## Soluble proteome of Saccharomyces cerevisiae W303 grown in synthetic medium, summed across size-exclusion fractions [1-351 of 2111]

Budding yeast cells were grown to log phase in synthetic glucose medium, lysed by cryogenic grinding under native conditions, and the lysate was cleared by centrifugation and filtration. The native lysate was separated by size-exclusion chromatography to resolve protein complexes by size, and every fraction was analysed by mass spectrometry. Here the signal from all fractions is summed to give the overall protein content of the soluble lysate. The cells were metabolically labelled with isotopic arginine and lysine (SILAC), so that separately grown cultures could be mixed and run together.

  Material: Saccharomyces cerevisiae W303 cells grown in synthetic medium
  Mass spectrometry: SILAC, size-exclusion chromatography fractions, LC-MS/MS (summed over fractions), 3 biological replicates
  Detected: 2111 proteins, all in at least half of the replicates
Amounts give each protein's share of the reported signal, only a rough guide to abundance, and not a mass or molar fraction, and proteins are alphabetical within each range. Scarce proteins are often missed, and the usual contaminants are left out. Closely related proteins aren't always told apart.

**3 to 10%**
Gene	Protein id
CDC19	P00549
ENO2	P00925
PDC1	P06169
TDH3	P00359
TEF1	P02994

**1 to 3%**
Gene name	Accession
ADH1	P00330
CPR1	P14832
EFB1	P32471
FBA1	P14540
FPR1	P20081
HSC82	P15108
PGK1	P00560
RPL4A	P10664
SSA2	P10592
SSB1	P11484

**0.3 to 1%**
Gene	Protein id
ACB1	P31787
ACC1	Q00955
ACT1	P60010
AHP1	P38013
ALD6	P54115
ASC1	P38011
CDC48	P25694
EFT1	P32324
FAS1	P07149
FAS2	P19097
GPM1	P00950
GPP1	P41277
PFK1	P16861
RPL10	P41805
RPL13B	P40212
RPL15A	P05748
RPL17B	P46990
RPL20B/RPL20A	P0CX24
RPL25	P04456
RPL27A/RPL27B	P0C2H6
RPL28	P02406
RPL3	P14126
RPL5	P26321
RPL6B	P05739
RPL7A/RPL7B	P05737
RPL8A	P17076
RPL9A	P05738
RPP0	P05317
RPP2A	P05319
RPP2B	P02400
RPS0B	P46654
RPS12	P48589
RPS13	P05756
RPS17A/RPS17B	P02407
RPS19B/RPS19A	P07281
RPS1A	P33442
RPS2	P25443
RPS20	P38701
RPS3	P05750
RPS31/UBI4	P05759
RPS5	P26783
RPS7A	P26786
RPS9B	P05755
SSA1	P10591
SSE1	P32589
TEF4	P36008
TPI1	P00942
TRX2	P22803
TSA1	P34760
TY1B-OL	Q12273
VMA1	P17255
YBL072C	YBL072C
YBR084C-A	YBR084C-A
YBR181C	YBR181C
YDR025W	YDR025W
YDR418W	YDR418W
YEF3	P16521
YFR031C-A	YFR031C-A
YHR203C	YHR203C
YIL069C	YIL069C
YML026C	YML026C
YMR143W	YMR143W

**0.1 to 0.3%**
Symbol	Accession
ABP1	P15891
ADE3	P07245
ADK1	P07170
ADO1	P47143
ARO1	P08566
BMH1	P29311
CDC60	P26637
CHC1	P22137
COF1	Q03048
CPR3	P25719
CYS3	P31373
DED81	P38707
DPS1	P04802
EGD1	Q02642
EGD2	P38879
FRS1	P15624
FRS2	P15625
FUN12	P39730
GCN1	P33892
GLT1	Q12680
GRS1	P38088
GRX1	P25373
GSP1	P32835
GUS1	P46655
HSP60	P19882
HXK2	P04807
ILS1	P09436
ILV5	P06168
IMD3	P50095
IPP1	P00817
KRS1	P15180
MBF1	O14467
MES1	P00958
MET6	P05694
MMF1	P40185
PAB1	P04147
PFK2	P16862
PFY1	P07274
PGI1	P12709
PMA1/PMA2	P05030
PSA1	P41940
RDL1	Q12305
RPL11A/RPL11B	P0C0W9
RPL14A	P36105
RPL16A	P26784
RPL16B	P26785
RPL21A	Q02753
RPL22A	P05749
RPL24A	P04449
RPL26B	P53221
RPL30	P14120
RPL31A	P0C2H8
RPL32	P38061
RPL33A	P05744
RPL34B/RPL34A	P40525
RPL36B	O14455
RPL38	P49167
RPL6A	Q02326
RPL8B	P29453
RPP1A	P05318
RPP1B	P10622
RPS10A/RPS10B	Q08745
RPS14A	P06367
RPS15	Q01855
RPS1B	P23248
RPS21B	Q3E754
RPS22B/RPS22A	Q3E7Y3
RPS26A/RPS26B	P39938
RPS27A/RPS27B	P35997
RPS28A/RPS28B	Q3E7X9
SAH1	P39954
SAM1	P10659
SCP160	P06105
SEC31	P38968
SES1	P07284
SHM2	P37291
SOD1	P00445
SSC1	P0CS90
SSZ1	P38788
STI1	P15705
STM1	P39015
THS1	P04801
TIF1	P10081
TMA19	P35691
TPS1	Q00764
TRX1	P22217
TSL1	P38427
UGP1	P32861
URA2	P07259
VMA2	P16140
VMA4	P22203
YBL087C	YBL087C
YDL191W	YDL191W
YGL135W	YGL135W
YOL120C	YOL120C
YPR043W	YPR043W
YPR132W	YPR132W
ZUO1	P32527

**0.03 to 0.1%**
Gene	Accession
ACO1	P19414
ACS2	P52910
ADE57	P07244
ADE6	P38972
ALA1	P40825
APA1	P16550
APE1	P14904
APE3	P37302
ARB1	P40024
ARC1	P46672
ARF1	P11076
ARG1	P22768
ARO4	P32449
ARO8	P53090
ASN2	P49090
BFR1	P38934
CAM1	P29547
CCT2	P39076
CCT3	P39077
CCT4	P39078
CCT5	P40413
CCT6	P39079
CCT7	P42943
CCT8	P47079
CDC33	P07260
CDS1	P38221
CLU1	Q03690
COP1	P53622
CPA2	P03965
CYS4	P32582
DBP2	P24783
DED1	P06634
DLD3	P39976
DYS1	P38791
EDE1	P34216
ENO1	P00924
ERG10	P41338
ERG13	P54839
FCY1	Q12178
FPR2	P32472
GCD11	P32481
GCN20	P43535
GCV3	P39726
GDH1	P07262
GFA1	P14742
GIS2	P53849
GLN1	P32288
GLN4	P13188
GLY1	P37303
GND1	P38720
GRX2	P17695
GUA1	P38625
GUK1	P15454
GVP36	P40531
HHF1	P02309
HIS4	P00815
HNT1	Q04344
HOM2	P13663
HOM6	P31116
HSP104	P31539
HSP12	P22943
HSP82	P02829
HTA1/HTA2	P04911
HTB1/HTB2	P02293
HTS1	P07263
HXK1	P04806
HYP2	P23301
ILV3	P39522
IMD4	P50094
KAP123	P40069
LAT1	P12695
LEU1	P07264
LSP1	Q12230
LYS21	Q12122
MAP1	Q01662
MET17	P06106
MIS1	P09440
MLC1	P53141
MRP8	P35719
NEW1	Q08972
NIP1	P32497
NOP1	P15646
NOP56	Q12460
NOP58	Q12499
NPL3	Q01560
NTF2	P33331
OLA1	P38219
OYE2	Q03558
PDA1	P16387
PDB1	P32473
PDI1	P17967
PIL1	P53252
PMI40	P29952
PNC1	P53184
PRE10	P21242
PRE5	P40302
PRE6	P40303
PRE7	P23724
PRO3	P32263
PRT1	P06103
PUP2	P32379
PYC2	P32327
PYP1	P53981
RNR4	P49723
RPA190	P10964
RPG1	P38249
RPL39	P04650
RPN1	P38764
RPN2	P32565
RPN8	Q08723
RPO21	P04050
RPS25B/RPS25A	P0C0T4
RPS29B	P41058
RPS7B	P48164
RPT2	P40327
RPT5	P33297
RRP5	Q05022
SAM2	P19358
SBP1	P10080
SCL1	P21243
SEC13	Q04491
SEC14	P24280
SEC21	P32074
SEC23	P15303
SEC26	P41810
SEC27	P41811
SEC53	P07283
SGT2	Q12118
SHM1	P37292
SIS1	P25294
SNU13	P39990
SPE3	Q12074
SPT16	P32558
SRO9	P25567
SRV2	P17555
SSB2	P40150
SUB2	Q07478
SUI1	P32911
SUI2	P20459
SUI3	P09064
SUP45	P12385
TAL1	P15019
TCP1	P12612
TDH2	P00358
THR4	P16120
TIF3	P34167
TIF34	P40217
TIF5	P38431
TKL1	P23254
TPM1	P17536
TPS2	P31688
TRP5	P00931
TRR1	P29509
TYS1	P36421
UBA1	P22515
VAS1	P07806
VMA13	P41807
VMA5	P31412
VPS1	P21576
WTM1	Q12363
WWM1	P43582
XRN1	P22147
YCL042W	P25572
YDJ1	P25491
YDL124W	Q07551
YDR341C	Q05506
YHR020W	P38708
YLR179C	Q06252
YMR099C	Q03161
YMR315W	Q04869
YNL015W	YNL015W
YNL208W	P40159
YNL247W	P53852
YOR182C	YOR182C
YRA1	Q12159
ZEO1	Q08245

The most abundant proteins are glycolytic and fermentative enzymes (pyruvate kinase CDC19, enolase ENO2, pyruvate decarboxylase PDC1, GAPDH TDH3, ADH1), translation elongation factors and many ribosomal proteins, as expected for fermenting yeast on glucose. The large fatty acid synthase subunits FAS1 and FAS2 and acetyl-CoA carboxylase ACC1 also rank highly. Because the lysate was cleared by centrifugation and filtration, membrane-bound and insoluble proteins are under-represented compared with whole cells.